== DLX2 – Homeobox protein DLX-2 in Homo sapiens [Q07687] ==

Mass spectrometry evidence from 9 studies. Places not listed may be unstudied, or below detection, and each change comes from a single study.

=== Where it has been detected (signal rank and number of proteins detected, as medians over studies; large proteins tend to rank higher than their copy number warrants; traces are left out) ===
pancreatic cancer cells  no. 1900 of 4000 (1 study)

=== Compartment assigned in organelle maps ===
nucleus, including speckles  MCF7 cells
nucleus  HEK293 cells

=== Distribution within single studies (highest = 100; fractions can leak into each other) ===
MDA-MB-157 cells 100, HCC38 cells 72, SUM149PT cells 30, HCC1419 cells 29, down to BT-20 cells 16
HPB-ALL cells 100, TMD5 cells 23, KARPAS-45 cells 21, RPMI-8402 cells 19, down to HAL-01 cells 12

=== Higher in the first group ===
human HEK293T cells; MG132 vs DMSO in cysteine-free medium: quantified only in MG132 cys-free (n=4)

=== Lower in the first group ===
chronically BRAF-inhibitor adapted human K029A melanoma cells; pitavastatin (24 h) vs DMSO, in LacZ-expressing cells: 1.4× (n=3)

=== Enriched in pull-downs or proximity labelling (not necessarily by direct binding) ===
APEX proximity-labelling streptavidin pull-downs from human HEK293 cells expressing mu-opioid receptor; EYA4-APEX vs cytosolic APEX: 16× (n=3)
streptavidin-bead pull-downs from human HEK293T cell lysate; nucleosome pull-down vs empty beads: quantified only in nucleosome (n=3)
streptavidin-bead pull-downs from human HEK293T cell lysate; chromatosome (unmodified H1.2) pull-down vs empty beads: quantified only in chromatosome unmodified (n=3)